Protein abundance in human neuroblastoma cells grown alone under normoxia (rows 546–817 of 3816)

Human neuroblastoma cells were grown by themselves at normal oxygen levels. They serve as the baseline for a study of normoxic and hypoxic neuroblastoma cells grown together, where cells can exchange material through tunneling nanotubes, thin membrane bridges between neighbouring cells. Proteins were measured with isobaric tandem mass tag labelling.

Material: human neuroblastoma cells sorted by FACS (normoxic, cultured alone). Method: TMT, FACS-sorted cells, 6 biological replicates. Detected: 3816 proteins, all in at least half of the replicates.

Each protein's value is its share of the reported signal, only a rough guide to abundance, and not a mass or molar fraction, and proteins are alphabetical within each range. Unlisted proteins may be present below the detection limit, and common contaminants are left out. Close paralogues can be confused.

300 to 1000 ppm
ABCF1 (ATP-binding cassette sub-family F member 1) [Q8NE71]
ACACA (Acetyl-CoA carboxylase 1) [Q13085]
ACAT2 (Acetyl-CoA acetyltransferase, cytosolic) [Q9BWD1]
ACOT7 (Cytosolic acyl coenzyme A thioester hydrolase) [O00154]
ACP1 (Low molecular weight phosphotyrosine protein phosphatase) [P24666]
ACTL6A (Actin-like protein 6A) [O96019]
ACTR1A (Alpha-centractin) [P61163]
ADI1 (Acireductone dioxygenase) [Q9BV57]
ADSS2 (Adenylosuccinate synthetase isozyme 2) [P30520]
ALCAM (CD166 antigen) [Q13740]
ALDH2 (Aldehyde dehydrogenase, mitochondrial) [P05091]
ALDOC (Fructose-bisphosphate aldolase C) [P09972]
ALYREF (THO complex subunit 4) [Q86V81]
AMPD2 (AMP deaminase 2) [Q01433]
ANP32B (Acidic leucine-rich nuclear phosphoprotein 32 family member B) [Q92688]
API5 (Apoptosis inhibitor 5) [Q9BZZ5]
APRT (Adenine phosphoribosyltransferase) [P07741]
ARF3/ARF1 (ADP-ribosylation factor 3) [P61204]
ATP1B1 (Sodium/potassium-transporting ATPase subunit beta-1) [P05026]
ATP6V1B2 (V-type proton ATPase subunit B, brain isoform) [P21281]
ATP6V1E1 (V-type proton ATPase subunit E 1) [P36543]
ATXN2L (Ataxin-2-like protein) [Q8WWM7]
BASP1 (Brain acid soluble protein 1) [P80723]
BAZ1B (Tyrosine-protein kinase BAZ1B) [Q9UIG0]
BSG (Basigin) [P35613]
BTF3 (Transcription factor BTF3) [P20290]
BUB3 (Mitotic checkpoint protein BUB3) [O43684]
BZW1 (eIF5-mimic protein 2) [Q7L1Q6]
CALD1 (Caldesmon) [Q05682]
CAPZA2 (F-actin-capping protein subunit alpha-2) [P47755]
CCDC47 (PAT complex subunit CCDC47) [Q96A33]
CDC37 (Hsp90 co-chaperone Cdc37) [Q16543]
CDC42 (Cell division control protein 42 homolog) [P60953]
CEP170 (Centrosomal protein of 170 kDa) [Q5SW79]
CHORDC1 (Cysteine and histidine-rich domain-containing protein 1) [Q9UHD1]
CIRBP (Cold-inducible RNA-binding protein) [Q14011]
CNN3 (Calponin-3) [Q15417]
COTL1 (Coactosin-like protein) [Q14019]
COX4I1 (Cytochrome c oxidase subunit 4 isoform 1, mitochondrial) [P13073]
CRIP2 (Cysteine-rich protein 2) [P52943]
CSTB (Cystatin-B) [P04080]
CTBP2 (C-terminal-binding protein 2) [P56545]
CTNNA1 (Catenin alpha-1) [P35221]
CTNND1 (Catenin delta-1) [O60716]
CTPS1 (CTP synthase 1) [P17812]
CTSD (Cathepsin D) [P07339]
CYCS (Cytochrome c) [P99999]
DBI (Acyl-CoA-binding protein) [P07108]
DCTN2 (Dynactin subunit 2) [Q13561]
DDOST (Dolichyl-diphosphooligosaccharide--protein glycosyltransferase 48 kDa subunit) [P39656]
DDX18 (ATP-dependent RNA helicase DDX18) [Q9NVP1]
DDX19A/DDX19B (ATP-dependent RNA helicase DDX19A) [Q9NUU7]
DDX23 (Probable ATP-dependent RNA helicase DDX23) [Q9BUQ8]
DDX27 (Probable ATP-dependent RNA helicase DDX27) [Q96GQ7]
DDX39A (ATP-dependent RNA helicase DDX39A) [O00148]
DDX6 (Probable ATP-dependent RNA helicase DDX6) [P26196]
DECR1 (2,4-dienoyl-CoA reductase [(3E)-enoyl-CoA-producing], mitochondrial) [Q16698]
DKC1 (H/ACA ribonucleoprotein complex subunit DKC1) [O60832]
DNAJB1 (DnaJ homolog subfamily B member 1) [P25685]
DNAJC7 (DnaJ homolog subfamily C member 7) [Q99615]
DSP (Desmoplakin) [P15924]
DTYMK (Thymidylate kinase) [P23919]
DYNLL1 (Dynein light chain 1, cytoplasmic) [P63167]
EIF2AK2 (Interferon-induced, double-stranded RNA-activated protein kinase) [P19525]
EIF3D (Eukaryotic translation initiation factor 3 subunit D) [O15371]
EIF3E (Eukaryotic translation initiation factor 3 subunit E) [P60228]
EIF3F (Eukaryotic translation initiation factor 3 subunit F) [O00303]
EIF3H (Eukaryotic translation initiation factor 3 subunit H) [O15372]
EIF4A2 (Eukaryotic initiation factor 4A-II) [Q14240]
EIF4E (Eukaryotic translation initiation factor 4E) [P06730]
EIF5 (Eukaryotic translation initiation factor 5) [P55010]
ELAVL1 (ELAV-like protein 1) [Q15717]
ELOB (Elongin-B) [Q15370]
ELOC (Elongin-C) [Q15369]
EMD (Emerin) [P50402]
ENSA (Alpha-endosulfine) [O43768]
ERH (Enhancer of rudimentary homolog) [P84090]
ERLIN2 (Erlin-2) [O94905]
ERP29 (Endoplasmic reticulum resident protein 29) [P30040]
ETF1 (Eukaryotic peptide chain release factor subunit 1) [P62495]
ETFA (Electron transfer flavoprotein subunit alpha, mitochondrial) [P13804]
ETFB (Electron transfer flavoprotein subunit beta) [P38117]
EWSR1 (RNA-binding protein EWS) [Q01844]
FARSA (Phenylalanine--tRNA ligase alpha subunit) [Q9Y285]
FBL (rRNA 2'-O-methyltransferase fibrillarin) [P22087]
FHL1 (Four and a half LIM domains protein 1) [Q13642]
FKBP3 (Peptidyl-prolyl cis-trans isomerase FKBP3) [Q00688]
FUBP3 (Far upstream element-binding protein 3) [Q96I24]
GAP43 (Neuromodulin) [P17677]
GET3 (ATPase GET3) [O43681]
GLRX3 (Glutaredoxin-3) [O76003]
GLUD1/GLUD2 (Glutamate dehydrogenase 1, mitochondrial) [P00367]
GNAI3 (Guanine nucleotide-binding protein G(i) subunit alpha-3) [P08754]
GNAO1 (Guanine nucleotide-binding protein G(o) subunit alpha) [P09471]
GNB2 (Guanine nucleotide-binding protein G(I)/G(S)/G(T) subunit beta-2) [P62879]
GNL3 (Guanine nucleotide-binding protein-like 3) [Q9BVP2]
GOT2 (Aspartate aminotransferase, mitochondrial) [P00505]
GSR (Glutathione reductase, mitochondrial) [P00390]
GSTM3 (Glutathione S-transferase Mu 3) [P21266]
HARS1 (Histidine--tRNA ligase, cytoplasmic) [P12081]
HINT1 (Adenosine 5'-monophosphoramidase HINT1) [P49773]
HK2 (Hexokinase-2) [P52789]
HMGN2 (Non-histone chromosomal protein HMG-17) [P05204]
HNRNPLL (Heterogeneous nuclear ribonucleoprotein L-like) [Q8WVV9]
HP1BP3 (Heterochromatin protein 1-binding protein 3) [Q5SSJ5]
HSD17B10 (3-hydroxyacyl-CoA dehydrogenase type-2) [Q99714]
IDH1 (Isocitrate dehydrogenase [NADP] cytoplasmic) [O75874]
IPO7 (Importin-7) [O95373]
IQGAP1 (Ras GTPase-activating-like protein IQGAP1) [P46940]
ISOC1 (Isochorismatase domain-containing protein 1) [Q96CN7]
KCTD12 (BTB/POZ domain-containing protein KCTD12) [Q96CX2]
KLC1 (Kinesin light chain 1) [Q07866]
KPNA2 (Importin subunit alpha-1) [P52292]
L1CAM (Neural cell adhesion molecule L1) [P32004]
LARP1 (La-related protein 1) [Q6PKG0]
LONP1 (Lon protease homolog, mitochondrial) [P36776]
LSM2 (U6 snRNA-associated Sm-like protein LSm2) [Q9Y333]
LTA4H (Leukotriene A-4 hydrolase) [P09960]
MACROH2A2 (Core histone macro-H2A.2) [Q9P0M6]
MAD2L1 (Mitotic spindle assembly checkpoint protein MAD2A) [Q13257]
MARCKSL1 (MARCKS-related protein) [P49006]
MARS1 (Methionine--tRNA ligase, cytoplasmic) [P56192]
MPST (3-mercaptopyruvate sulfurtransferase) [P25325]
MRI1 (Methylthioribose-1-phosphate isomerase) [Q9BV20]
MRTO4 (mRNA turnover protein 4 homolog) [Q9UKD2]
MSH2 (DNA mismatch repair protein Msh2) [P43246]
MSH6 (DNA mismatch repair protein Msh6) [P52701]
MTAP (S-methyl-5'-thioadenosine phosphorylase) [Q13126]
MTCH2 (Mitochondrial carrier homolog 2) [Q9Y6C9]
MTHFD2 (Bifunctional methylenetetrahydrofolate dehydrogenase/cyclohydrolase, mitochondrial) [P13995]
MTREX (Exosome RNA helicase MTR4) [P42285]
MYL6 (Myosin light polypeptide 6) [P60660]
NAA50 (N-alpha-acetyltransferase 50) [Q9GZZ1]
NACA (Nascent polypeptide-associated complex subunit alpha) [Q13765]
NAT10 (RNA cytidine acetyltransferase) [Q9H0A0]
NCAPD2 (Condensin complex subunit 1) [Q15021]
NDUFAB1 (Acyl carrier protein, mitochondrial) [O14561]
NNT (NAD(P) transhydrogenase, mitochondrial) [Q13423]
NOC2L (Nucleolar complex protein 2 homolog) [Q9Y3T9]
NOP2 (28S rRNA (cytosine(4447)-C(5))-methyltransferase) [P46087]
NOP56 (Nucleolar protein 56) [O00567]
NOP58 (Nucleolar protein 58) [Q9Y2X3]
NUP153 (Nuclear pore complex protein Nup153) [P49790]
NUP155 (Nuclear pore complex protein Nup155) [O75694]
NUP205 (Nuclear pore complex protein Nup205) [Q92621]
NUP50 (Nuclear pore complex protein Nup50) [Q9UKX7]
OPA1 (Dynamin-like GTPase OPA1, mitochondrial) [O60313]
PABPC4 (Polyadenylate-binding protein 4) [Q13310]
PAFAH1B1 (Platelet-activating factor acetylhydrolase IB subunit beta) [P43034]
PAFAH1B2 (Platelet-activating factor acetylhydrolase IB subunit alpha2) [P68402]
PCNP (PEST proteolytic signal-containing nuclear protein) [Q8WW12]
PDCD6IP (Programmed cell death 6-interacting protein) [Q8WUM4]
PDS5A (Sister chromatid cohesion protein PDS5 homolog A) [Q29RF7]
PNP (Purine nucleoside phosphorylase) [P00491]
PPP1CA (Serine/threonine-protein phosphatase PP1-alpha catalytic subunit) [P62136]
PPP2R2A (Serine/threonine-protein phosphatase 2A 55 kDa regulatory subunit B alpha isoform) [P63151]
PREP (Prolyl endopeptidase) [P48147]
PRPF3 (U4/U6 small nuclear ribonucleoprotein Prp3) [O43395]
PRPF6 (Pre-mRNA-processing factor 6) [O94906]
PRRC2C (Protein PRRC2C) [Q9Y520]
PRXL2A (Peroxiredoxin-like 2A) [Q9BRX8]
PSMA3 (Proteasome subunit alpha type-3) [P25788]
PSMD4 (26S proteasome non-ATPase regulatory subunit 4) [P55036]
PSMD8 (26S proteasome non-ATPase regulatory subunit 8) [P48556]
PSME1 (Proteasome activator complex subunit 1) [Q06323]
PSPC1 (Paraspeckle component 1) [Q8WXF1]
PYCR1 (Pyrroline-5-carboxylate reductase 1, mitochondrial) [P32322]
RAB14 (Ras-related protein Rab-14) [P61106]
RAD50 (DNA repair protein RAD50) [Q92878]
RANGAP1 (Ran GTPase-activating protein 1) [P46060]
RBM25 (RNA-binding protein 25) [P49756]
RBM28 (RNA-binding protein 28) [Q9NW13]
RBM39 (RNA-binding protein 39) [Q14498]
RECQL (ATP-dependent DNA helicase Q1) [P46063]
RFC4 (Replication factor C subunit 4) [P35249]
RIOX2 (Ribosomal oxygenase 2) [Q8IUF8]
RNH1 (Ribonuclease inhibitor) [P13489]
RNPEP (Aminopeptidase B) [Q9H4A4]
RO60 (RNA-binding protein RO60) [P10155]
RPA1 (Replication protein A 70 kDa DNA-binding subunit) [P27694]
RPL11 (Large ribosomal subunit protein uL5) [P62913]
RPL12 (Large ribosomal subunit protein uL11) [P30050]
RPL13A (Large ribosomal subunit protein uL13) [P40429]
RPL24 (Large ribosomal subunit protein eL24) [P83731]
RPL27A (Large ribosomal subunit protein uL15) [P46776]
RPL29 (Large ribosomal subunit protein eL29) [P47914]
RPL31 (Large ribosomal subunit protein eL31) [P62899]
RPL35 (Large ribosomal subunit protein uL29) [P42766]
RPL9 (Large ribosomal subunit protein uL6) [P32969]
RPS10 (Small ribosomal subunit protein eS10) [P46783]
RPS14 (Small ribosomal subunit protein uS11) [P62263]
RPS19 (Small ribosomal subunit protein eS19) [P39019]
RPS21 (Small ribosomal subunit protein eS21) [P63220]
RPS28 (Small ribosomal subunit protein eS28) [P62857]
RRM1 (Ribonucleoside-diphosphate reductase large subunit) [P23921]
RRP1B (Ribosomal RNA processing protein 1 homolog B) [Q14684]
RSL1D1 (Ribosomal L1 domain-containing protein 1) [O76021]
RUVBL2 (RuvB-like 2) [Q9Y230]
SARNP (SAP domain-containing ribonucleoprotein) [P82979]
SCRN1 (Secernin-1) [Q12765]
SDHA (Succinate dehydrogenase [ubiquinone] flavoprotein subunit, mitochondrial) [P31040]
SEC13 (Protein SEC13 homolog) [P55735]
SEC24D (Protein transport protein Sec24D) [O94855]
SEC31A (Protein transport protein Sec31A) [O94979]
SEC63 (Translocation protein SEC63 homolog) [Q9UGP8]
SF3A3 (Splicing factor 3A subunit 3) [Q12874]
SH3GL1 (Endophilin-A2) [Q99961]
SKIC8 (Superkiller complex protein 8) [Q9GZS3]
SLC16A1 (Monocarboxylate transporter 1) [P53985]
SLC25A24 (Mitochondrial adenyl nucleotide antiporter SLC25A24) [Q6NUK1]
SLC25A3 (Solute carrier family 25 member 3) [Q00325]
SLC3A2 (Amino acid transporter heavy chain SLC3A2) [P08195]
SLIRP (SRA stem-loop-interacting RNA-binding protein, mitochondrial) [Q9GZT3]
SMARCC1 (SWI/SNF complex subunit SMARCC1) [Q92922]
SMS (Spermine synthase) [P52788]
SNRPA1 (U2 small nuclear ribonucleoprotein A') [P09661]
SNU13 (NHP2-like protein 1) [P55769]
SNW1 (SNW domain-containing protein 1) [Q13573]
SNX1 (Sorting nexin-1) [Q13596]
SPCS2 (Signal peptidase complex subunit 2) [Q15005]
SRP68 (Signal recognition particle subunit SRP68) [Q9UHB9]
SRP72 (Signal recognition particle subunit SRP72) [O76094]
SRP9 (Signal recognition particle 9 kDa protein) [P49458]
SRSF2 (Serine/arginine-rich splicing factor 2) [Q01130]
SSBP1 (Single-stranded DNA-binding protein, mitochondrial) [Q04837]
SUB1 (Activated RNA polymerase II transcriptional coactivator p15) [P53999]
SUGT1 (Protein SGT1 homolog) [Q9Y2Z0]
SYNPO2 (Synaptopodin-2) [Q9UMS6]
TAF15 (TATA-binding protein-associated factor 2N) [Q92804]
TBCB (Tubulin-folding cofactor B) [Q99426]
TBCE (Tubulin-specific chaperone E) [Q15813]
TBL1XR1 (F-box-like/WD repeat-containing protein TBL1XR1) [Q9BZK7]
TCEA1 (Transcription elongation factor A protein 1) [P23193]
TECR (Very-long-chain enoyl-CoA reductase) [Q9NZ01]
TFG (Protein TFG) [Q92734]
TH (Tyrosine 3-monooxygenase) [P07101]
TNPO1 (Transportin-1) [Q92973]
TP53I3 (Quinone oxidoreductase PIG3) [Q53FA7]
TRMT10C (tRNA methyltransferase 10 homolog C) [Q7L0Y3]
TTLL12 (Tubulin--tyrosine ligase-like protein 12) [Q14166]
TUBB2B (Tubulin beta-2B chain) [Q9BVA1]
TXNDC5 (Thioredoxin domain-containing protein 5) [Q8NBS9]
U2AF2 (Splicing factor U2AF 65 kDa subunit) [P26368]
U2SURP (U2 snRNP-associated SURP motif-containing protein) [O15042]
UBA2 (SUMO-activating enzyme subunit 2) [Q9UBT2]
UBE2L3/UBE2L5 (Ubiquitin-conjugating enzyme E2 L3) [P68036]
UBE2V2 (Ubiquitin-conjugating enzyme E2 variant 2) [Q15819]
UGDH (UDP-glucose 6-dehydrogenase) [O60701]
UGGT1 (UDP-glucose:glycoprotein glucosyltransferase 1) [Q9NYU2]
UPF1 (Regulator of nonsense transcripts 1) [Q92900]
UQCRC1 (Cytochrome b-c1 complex subunit 1, mitochondrial) [P31930]
USP7 (Ubiquitin carboxyl-terminal hydrolase 7) [Q93009]
VAT1 (Synaptic vesicle membrane protein VAT-1 homolog) [Q99536]
VPS35 (Vacuolar protein sorting-associated protein 35) [Q96QK1]
WARS1 (Tryptophan--tRNA ligase, cytoplasmic) [P23381]
WDR1 (WD repeat-containing protein 1) [O75083]
XRN2 (5'-3' exoribonuclease 2) [Q9H0D6]
YWHAG (14-3-3 protein gamma) [P61981]

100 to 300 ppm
AP2M1 (AP-2 complex subunit mu) [Q96CW1]
ARRB1 (Beta-arrestin-1) [P49407]
CNBP (CCHC-type zinc finger nucleic acid binding protein) [P62633]
DCXR (L-xylulose reductase) [Q7Z4W1]
HADH (Hydroxyacyl-coenzyme A dehydrogenase, mitochondrial) [Q16836]
HPRT1 (Hypoxanthine-guanine phosphoribosyltransferase) [P00492]
NMT1 (Glycylpeptide N-tetradecanoyltransferase 1) [P30419]
RPL22 (Large ribosomal subunit protein eL22) [P35268]
SART3 (Spliceosome associated factor 3, U4/U6 recycling protein) [Q15020]
SNRPA (U1 small nuclear ribonucleoprotein A) [P09012]
SRM (Spermidine synthase) [P19623]
TXNL1 (Thioredoxin-like protein 1) [O43396]
UCHL5 (Ubiquitin carboxyl-terminal hydrolase isozyme L5) [Q9Y5K5]
VBP1 (Prefoldin subunit 3) [P61758]